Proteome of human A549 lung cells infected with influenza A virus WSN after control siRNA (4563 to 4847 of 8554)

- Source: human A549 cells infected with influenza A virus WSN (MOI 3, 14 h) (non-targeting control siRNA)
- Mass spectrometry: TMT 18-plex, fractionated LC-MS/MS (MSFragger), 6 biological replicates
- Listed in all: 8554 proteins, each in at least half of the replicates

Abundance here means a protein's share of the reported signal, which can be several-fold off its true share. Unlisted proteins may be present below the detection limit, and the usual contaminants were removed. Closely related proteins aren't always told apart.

P2RX4 (P2X purinoceptor 4): 17 ppm; MEF2D (Myocyte-specific enhancer factor 2D): 17 ppm; RHOB (Rho-related GTP-binding protein RhoB): 17 ppm, found in 5 of 6; TMEM106B (Transmembrane protein 106B): 17 ppm; COX16 (Cytochrome c oxidase assembly protein COX16 homolog, mitochondrial): 17 ppm; TIMM29 (Mitochondrial import inner membrane translocase subunit Tim29): 17 ppm; SPG21 (Maspardin): 17 ppm; NFYC (Nuclear transcription factor Y subunit gamma): 17 ppm; IFT81 (Intraflagellar transport protein 81 homolog): 17 ppm; FAM120C (Constitutive coactivator of PPAR-gamma-like protein 2): 17 ppm; WRN (Bifunctional 3'-5' exonuclease/ATP-dependent helicase WRN): 17 ppm; S100A16 (Protein S100-A16): 17 ppm, found in 5 of 6; PRPF38A (Pre-mRNA-splicing factor 38A): 17 ppm, found in 4 of 6; LMTK2 (Serine/threonine-protein kinase LMTK2): 17 ppm; PHPT1 (14 kDa phosphohistidine phosphatase): 17 ppm, found in 4 of 6; OPHN1 (Oligophrenin-1): 17 ppm; PDCD10 (Programmed cell death protein 10): 17 ppm; ZNF346 (Zinc finger protein 346): 17 ppm; APAF1 (Apoptotic protease-activating factor 1): 17 ppm; KDM6A (Lysine-specific demethylase 6A): 17 ppm; GGA3 (ADP-ribosylation factor-binding protein GGA3): 17 ppm; PARP12 (Protein mono-ADP-ribosyltransferase PARP12): 17 ppm; WWTR1 (WW domain-containing transcription regulator protein 1): 17 ppm.
SCRN2 (Secernin-2): 17 ppm, found in 5 of 6; VMA12 (Vacuolar ATPase assembly protein VMA12): 17 ppm; SLC26A6 (Solute carrier family 26 member 6): 17 ppm; TBP (TATA-box-binding protein): 17 ppm, found in 5 of 6; METTL5 (rRNA N(6)-adenosine-methyltransferase METTL5): 17 ppm; MUS81 (Structure-specific endonuclease subunit MUS81): 17 ppm; LYPLA2 (Acyl-protein thioesterase 2): 17 ppm; SLC39A10 (Zinc transporter ZIP10): 17 ppm, found in 5 of 6; PLXND1 (Plexin-D1): 17 ppm; UBP1 (Upstream-binding protein 1): 17 ppm; ENGASE (Cytosolic endo-beta-N-acetylglucosaminidase): 17 ppm; POTEI (POTE ankyrin domain family member I): 17 ppm; ATP2A3 (Sarcoplasmic/endoplasmic reticulum calcium ATPase 3): 17 ppm; CHD9 (Chromodomain-helicase-DNA-binding protein 9): 17 ppm; GATB (Glutamyl-tRNA(Gln) amidotransferase subunit B, mitochondrial): 17 ppm, found in 5 of 6; PRAF2 (PRA1 family protein 2): 17 ppm, found in 5 of 6; ARRB2 (Beta-arrestin-2): 17 ppm; PDSS2 (All trans-polyprenyl-diphosphate synthase PDSS2): 17 ppm; RFX5 (DNA-binding protein RFX5): 17 ppm; UBE2R2 (Ubiquitin-conjugating enzyme E2 R2): 17 ppm; HS1BP3 (HCLS1-binding protein 3): 17 ppm, found in 5 of 6; UBN1 (Ubinuclein-1): 17 ppm; PCYT2 (Ethanolamine-phosphate cytidylyltransferase): 17 ppm.
GRB7 (Growth factor receptor-bound protein 7): 17 ppm; ALKBH2 (DNA oxidative demethylase ALKBH2): 17 ppm; RBFOX2 (RNA binding protein fox-1 homolog 2): 17 ppm; CCDC127 (Coiled-coil domain-containing protein 127): 17 ppm; NMRAL1 (NmrA-like family domain-containing protein 1): 17 ppm; YIF1B (Protein YIF1B): 17 ppm; TMEM230 (Transmembrane protein 230): 17 ppm; GPAM (Glycerol-3-phosphate acyltransferase 1, mitochondrial): 17 ppm; COA4 (Cytochrome c oxidase assembly factor 4 homolog, mitochondrial): 17 ppm; WASL (Actin nucleation-promoting factor WASL): 17 ppm; SCPEP1 (Retinoid-inducible serine carboxypeptidase): 17 ppm; FMC1 (Protein FMC1 homolog): 17 ppm, found in 5 of 6; MTERF3 (Transcription termination factor 3, mitochondrial): 17 ppm; NKAP (NF-kappa-B-activating protein): 17 ppm; ARL1 (ADP-ribosylation factor-like protein 1): 17 ppm; LANCL2 (LanC-like protein 2): 17 ppm; ADGRL2 (Adhesion G protein-coupled receptor L2): 17 ppm; PARVB (Beta-parvin): 17 ppm; TMEM177 (Transmembrane protein 177): 17 ppm; BCKDK (Branched-chain alpha-ketoacid dehydrogenase kinase): 17 ppm; PPM1F (Protein phosphatase 1F): 17 ppm; COQ7 (NADPH-dependent 3-demethoxyubiquinone 3-hydroxylase, mitochondrial): 17 ppm; SPIN1 (Spindlin-1): 17 ppm.
GLCE (D-glucuronyl C5-epimerase): 17 ppm; TRMT2A (tRNA (uracil-5-)-methyltransferase homolog A): 16 ppm; POM121 (Nuclear envelope pore membrane protein POM 121): 16 ppm, found in 4 of 6; SIRT3 (NAD-dependent protein deacetylase sirtuin-3, mitochondrial): 16 ppm; GPR107 (Protein GPR107): 16 ppm; TSPYL5 (Testis-specific Y-encoded-like protein 5): 16 ppm; CEACAM6 (Cell adhesion molecule CEACAM6): 16 ppm, found in 4 of 6; CDCA8 (Borealin): 16 ppm; AP2S1 (AP-2 complex subunit sigma): 16 ppm; RRAGA (Ras-related GTP-binding protein A): 16 ppm; MICAL1 ([F-actin]-monooxygenase MICAL1): 16 ppm; NUDT3 (Diphosphoinositol polyphosphate phosphohydrolase 1): 16 ppm; SLC39A14 (Metal cation symporter ZIP14): 16 ppm; ATPAF1 (ATP synthase mitochondrial F1 complex assembly factor 1): 16 ppm; GTPBP6 (Putative GTP-binding protein 6): 16 ppm; LDLRAP1 (Low density lipoprotein receptor adapter protein 1): 16 ppm; SETD7 (Histone-lysine N-methyltransferase SETD7): 16 ppm; DYRK1A (Dual specificity tyrosine-phosphorylation-regulated kinase 1A): 16 ppm; EIF2AK3 (Eukaryotic translation initiation factor 2-alpha kinase 3): 16 ppm; UHRF1 (E3 ubiquitin-protein ligase UHRF1): 16 ppm; R3HDM1 (R3H domain-containing protein 1): 16 ppm; ERGIC2 (Endoplasmic reticulum-Golgi intermediate compartment protein 2): 16 ppm; ARPP19 (cAMP-regulated phosphoprotein 19): 16 ppm, found in 5 of 6.
DR1 (Protein Dr1): 16 ppm; EPHX2 (Bifunctional epoxide hydrolase 2): 16 ppm; ZFTRAF1 (Zinc finger TRAF-type-containing protein 1): 16 ppm; CEP97 (Centrosomal protein of 97 kDa): 16 ppm; DCXR (L-xylulose reductase): 16 ppm, found in 5 of 6; TYSND1 (Peroxisomal leader peptide-processing protease): 16 ppm; DNAJC30 (DnaJ homolog subfamily C member 30, mitochondrial): 16 ppm; CRIP2 (Cysteine-rich protein 2): 16 ppm; LMBRD2 (G-protein coupled receptor-associated protein LMBRD2): 16 ppm; TRMT1 (tRNA (guanine(26)-N(2))-dimethyltransferase): 16 ppm; KIF3A (Kinesin-like protein KIF3A): 16 ppm; MRPL52 (Large ribosomal subunit protein mL52): 16 ppm; ARSA (Arylsulfatase A): 16 ppm; GPSM1 (G-protein-signaling modulator 1): 16 ppm; PSMB9 (Proteasome subunit beta type-9): 16 ppm; TNRC6A (Trinucleotide repeat-containing gene 6A protein): 16 ppm; AASDHPPT (L-aminoadipate-semialdehyde dehydrogenase-phosphopantetheinyl transferase): 16 ppm; NFX1 (Transcriptional repressor NF-X1): 16 ppm; NLRX1 (NLR family member X1): 16 ppm; DCP1B (mRNA-decapping enzyme 1B): 16 ppm; SLC30A7 (Zinc transporter 7): 16 ppm; MAGI3 (Membrane-associated guanylate kinase, WW and PDZ domain-containing protein 3): 16 ppm; PTPRA (Receptor-type tyrosine-protein phosphatase alpha): 16 ppm.
EPCAM (Epithelial cell adhesion molecule): 16 ppm; ZNF593 (Zinc finger protein 593): 16 ppm; USP28 (Ubiquitin carboxyl-terminal hydrolase 28): 16 ppm; ACTA2 (Actin, aortic smooth muscle): 16 ppm, found in 3 of 6; ZFX (Zinc finger X-chromosomal protein): 16 ppm; CAMK2G (Calcium/calmodulin-dependent protein kinase type II subunit gamma): 16 ppm; LMF2 (Lipase maturation factor 2): 16 ppm; ERICH5 (Glutamate-rich protein 5): 16 ppm; EPN2 (Epsin-2): 16 ppm; ZNF417 (Zinc finger protein 417): 16 ppm; HSF1 (Heat shock factor protein 1): 16 ppm; DHRS2 (Dehydrogenase/reductase SDR family member 2, mitochondrial): 16 ppm; CEP250 (Centrosome-associated protein CEP250): 16 ppm; CPPED1 (Serine/threonine-protein phosphatase CPPED1): 16 ppm; RALGAPA1 (Ral GTPase-activating protein subunit alpha-1): 16 ppm; RABGGTA (Geranylgeranyl transferase type-2 subunit alpha): 16 ppm; COQ8A (Atypical kinase COQ8A, mitochondrial): 16 ppm; RNASEH2B (Ribonuclease H2 subunit B): 16 ppm; MRPL41 (Large ribosomal subunit protein mL41): 16 ppm, found in 5 of 6; MARK3 (MAP/microtubule affinity-regulating kinase 3): 16 ppm; ARSB (Arylsulfatase B): 16 ppm; MKS1 (Tectonic-like complex member MKS1): 16 ppm; INPP5A (Inositol polyphosphate-5-phosphatase A): 16 ppm.
CWF19L2 (CWF19-like protein 2): 16 ppm; ERCC1 (DNA excision repair protein ERCC-1): 16 ppm; STAM2 (Signal transducing adapter molecule 2): 16 ppm; CAPN7 (Calpain-7): 16 ppm; RAB24 (Ras-related protein Rab-24): 16 ppm; CCDC88C (Protein Daple): 16 ppm; TRAPPC10 (Trafficking protein particle complex subunit 10): 16 ppm; WDCP (WD repeat and coiled-coil-containing protein): 16 ppm; MAP2K6 (Dual specificity mitogen-activated protein kinase kinase 6): 16 ppm; CYBA (Cytochrome b-245 light chain): 16 ppm; BLTP3A (Bridge-like lipid transfer protein family member 3A): 16 ppm; SNX12 (Sorting nexin-12): 16 ppm; RCC1L (RCC1-like G exchanging factor-like protein): 16 ppm; TMEM192 (Transmembrane protein 192): 16 ppm; TFE3 (Transcription factor E3): 16 ppm; AFTPH (Aftiphilin): 16 ppm; AVEN (Cell death regulator Aven): 16 ppm; RAP1A (Ras-related protein Rap-1A): 16 ppm; LSM3 (U6 snRNA-associated Sm-like protein LSm3): 16 ppm, found in 5 of 6; NDUFAF1 (Complex I intermediate-associated protein 30, mitochondrial): 16 ppm; CBR4 (3-oxoacyl-[acyl-carrier-protein] reductase): 16 ppm; MRPL55 (Large ribosomal subunit protein mL55): 16 ppm, found in 5 of 6; SLC35E1 (Solute carrier family 35 member E1): 16 ppm.
KCTD15 (BTB/POZ domain-containing protein KCTD15): 16 ppm; NKTR (NK-tumor recognition protein): 16 ppm; DCTN6 (Dynactin subunit 6): 16 ppm; QTRT1 (Queuine tRNA-ribosyltransferase catalytic subunit 1): 16 ppm; POGLUT3 (Protein O-glucosyltransferase 3): 16 ppm; COG6 (Conserved oligomeric Golgi complex subunit 6): 16 ppm; SORBS3 (Vinexin): 15 ppm; CNNM1 (Metal transporter CNNM1): 15 ppm; RNF214 (RING finger protein 214): 15 ppm, found in 5 of 6; STARD7 (StAR-related lipid transfer protein 7, mitochondrial): 15 ppm; SLC67A1 (Solute carrier family 67 member A1): 15 ppm, found in 3 of 6; UCKL1 (Uridine-cytidine kinase-like 1): 15 ppm; ABI1 (Abl interactor 1): 15 ppm, found in 5 of 6; RBMS1 (RNA-binding motif, single-stranded-interacting protein 1): 15 ppm; FBXO17 (F-box only protein 17): 15 ppm; TLK2 (Serine/threonine-protein kinase tousled-like 2): 15 ppm; TMEM237 (Transmembrane protein 237): 15 ppm; MLF2 (Myeloid leukemia factor 2): 15 ppm; ADCK1 (AarF domain-containing protein kinase 1): 15 ppm; ALG13 (UDP-N-acetylglucosamine transferase subunit ALG13): 15 ppm; MCM10 (Protein MCM10 homolog): 15 ppm; PRPF18 (Pre-mRNA-splicing factor 18): 15 ppm; ANKRD27 (Ankyrin repeat domain-containing protein 27): 15 ppm.
TSSC4 (U5 small nuclear ribonucleoprotein TSSC4): 15 ppm, found in 5 of 6; LONP2 (Lon protease homolog 2, peroxisomal): 15 ppm; CLPTM1L (Lipid scramblase CLPTM1L): 15 ppm; ENOPH1 (Enolase-phosphatase E1): 15 ppm; PIK3R1 (Phosphatidylinositol 3-kinase regulatory subunit alpha): 15 ppm; SUPT4H1 (Transcription elongation factor SPT4): 15 ppm, found in 5 of 6; IRAK1 (Interleukin-1 receptor-associated kinase 1): 15 ppm; RBL2 (Retinoblastoma-like protein 2): 15 ppm; OTUD7B (OTU domain-containing protein 7B): 15 ppm; TNIP1 (TNFAIP3-interacting protein 1): 15 ppm; SLC7A1 (High affinity cationic amino acid transporter 1): 15 ppm, found in 5 of 6; LGMN (Legumain): 15 ppm; RTN4RL2 (Reticulon-4 receptor-like 2): 15 ppm; MAPK8 (Mitogen-activated protein kinase 8): 15 ppm; ISYNA1 (Inositol-3-phosphate synthase 1): 15 ppm; SULT1A3 (Sulfotransferase 1A3): 15 ppm, found in 3 of 6; TTYH3 (Protein tweety homolog 3): 15 ppm; TRMT112 (Multifunctional methyltransferase subunit TRM112-like protein): 15 ppm, found in 5 of 6; KATNB1 (Katanin p80 WD40 repeat-containing subunit B1): 15 ppm; YOD1 (Ubiquitin thioesterase OTU1): 15 ppm; PTBP3 (Polypyrimidine tract-binding protein 3): 15 ppm, found in 5 of 6; CD58 (Lymphocyte function-associated antigen 3): 15 ppm; DENND11 (DENN domain-containing protein 11): 15 ppm.
LYRM7 (Complex III assembly factor LYRM7): 15 ppm, found in 4 of 6; HEMK2 (Methyltransferase HEMK2): 15 ppm; NDC80 (Kinetochore protein NDC80 homolog): 15 ppm; UNC93B1 (Protein unc-93 homolog B1): 15 ppm; MRPL51 (Large ribosomal subunit protein mL51): 15 ppm; CADM1 (Cell adhesion molecule 1): 15 ppm, found in 4 of 6; NEK4 (Serine/threonine-protein kinase Nek4): 15 ppm; CAPN5 (Calpain-5): 15 ppm; ACSS2 (Acetyl-coenzyme A synthetase, cytoplasmic): 15 ppm; CIAO2B (Cytosolic iron-sulfur assembly component 2B): 15 ppm; CAAP1 (Caspase activity and apoptosis inhibitor 1): 15 ppm, found in 5 of 6; PIGA (Phosphatidylinositol N-acetylglucosaminyltransferase subunit A): 15 ppm; SAMD4B (Protein Smaug homolog 2): 15 ppm; PNPLA2 (Patatin-like phospholipase domain-containing protein 2): 15 ppm; TNFAIP8 (Tumor necrosis factor alpha-induced protein 8): 15 ppm; POFUT2 (GDP-fucose protein O-fucosyltransferase 2): 15 ppm; PXMP4 (Peroxisomal membrane protein 4): 15 ppm; TOM1 (Target of Myb1 membrane trafficking protein): 15 ppm; TNRC6B (Trinucleotide repeat-containing gene 6B protein): 15 ppm; GALNT5 (Polypeptide N-acetylgalactosaminyltransferase 5): 15 ppm, found in 5 of 6; HSPG2 (Basement membrane-specific heparan sulfate proteoglycan core protein): 15 ppm; GPX2 (Glutathione peroxidase 2): 15 ppm; SLC27A1 (Long-chain fatty acid transport protein 1): 15 ppm.
NCK1 (SH2/SH3 adapter protein NCK1): 15 ppm; ATP6V0A2 (V-type proton ATPase 116 kDa subunit a 2): 15 ppm; DHDDS (Dehydrodolichyl diphosphate synthase complex subunit DHDDS): 15 ppm; ARHGEF40 (Rho guanine nucleotide exchange factor 40): 15 ppm; USP4 (Ubiquitin carboxyl-terminal hydrolase 4): 15 ppm; RAB3B (Ras-related protein Rab-3B): 15 ppm; CDH2 (Cadherin-2): 15 ppm; HMGN4 (High mobility group nucleosome-binding domain-containing protein 4): 15 ppm, found in 4 of 6; CDK6 (Cyclin-dependent kinase 6): 15 ppm; SLC25A35 (Solute carrier family 25 member 35): 15 ppm; TTC28 (Tetratricopeptide repeat protein 28): 15 ppm; RINT1 (RAD50-interacting protein 1): 15 ppm; RAB9A (Ras-related protein Rab-9A): 15 ppm, found in 5 of 6; DNMBP (Dynamin-binding protein): 15 ppm; CNOT9 (CCR4-NOT transcription complex subunit 9): 15 ppm, found in 5 of 6; RBPJ (Recombining binding protein suppressor of hairless): 15 ppm; SLX9 (Ribosome biogenesis protein SLX9 homolog): 15 ppm; RAB11B (Ras-related protein Rab-11B): 15 ppm; LPCAT4 (Lysophospholipid acyltransferase LPCAT4): 15 ppm, found in 5 of 6; TRAPPC5 (Trafficking protein particle complex subunit 5): 15 ppm, found in 5 of 6; KCNAB2 (Voltage-gated potassium channel subunit beta-2): 15 ppm; LGALS8 (Galectin-8): 15 ppm; STX12 (Syntaxin-12): 15 ppm.
GLUD2 (Glutamate dehydrogenase 2, mitochondrial): 15 ppm; PTCD2 (Pentatricopeptide repeat-containing protein 2, mitochondrial): 15 ppm; CFH (Complement factor H): 15 ppm; ZNF143 (Zinc finger protein 143): 15 ppm; KDM2B (Lysine-specific demethylase 2B): 15 ppm; NAGA (Alpha-N-acetylgalactosaminidase): 15 ppm; SDHC (Succinate dehydrogenase cytochrome b560 subunit, mitochondrial): 15 ppm; HERPUD1 (Homocysteine-responsive endoplasmic reticulum-resident ubiquitin-like domain member 1 protein): 15 ppm; CCDC85C (Coiled-coil domain-containing protein 85C): 15 ppm; ARHGAP10 (Rho GTPase-activating protein 10): 15 ppm; SCEL (Sciellin): 15 ppm; PIH1D1 (PIH1 domain-containing protein 1): 15 ppm; PAK1 (Serine/threonine-protein kinase PAK 1): 15 ppm; GET4 (Golgi to ER traffic protein 4 homolog): 15 ppm; RETREG2 (Reticulophagy regulator 2): 15 ppm; STK4 (Serine/threonine-protein kinase 4): 15 ppm; IFT27 (Intraflagellar transport protein 27 homolog): 15 ppm, found in 5 of 6; UBE2G2 (Ubiquitin-conjugating enzyme E2 G2): 15 ppm; DHFR (Dihydrofolate reductase): 15 ppm; ALG9 (Alpha-1,2-mannosyltransferase ALG9): 15 ppm, found in 5 of 6; NSD1 (Histone-lysine N-methyltransferase, H3 lysine-36 specific): 15 ppm; UGGT2 (UDP-glucose:glycoprotein glucosyltransferase 2): 15 ppm; SETMAR (Histone-lysine N-methyltransferase SETMAR): 15 ppm.
BUD31 (Protein BUD31 homolog): 15 ppm; USF2 (Upstream stimulatory factor 2): 15 ppm, found in 5 of 6; MRPS14 (Small ribosomal subunit protein uS14m): 15 ppm; GORASP1 (Golgi reassembly-stacking protein 1): 15 ppm; RAB3D (Ras-related protein Rab-3D): 15 ppm, found in 4 of 6; NME6 (Nucleoside diphosphate kinase 6): 14 ppm; SYTL2 (Synaptotagmin-like protein 2): 14 ppm; PEA15 (Astrocytic phosphoprotein PEA-15): 14 ppm, found in 5 of 6; NME7 (Nucleoside diphosphate kinase homolog 7): 14 ppm.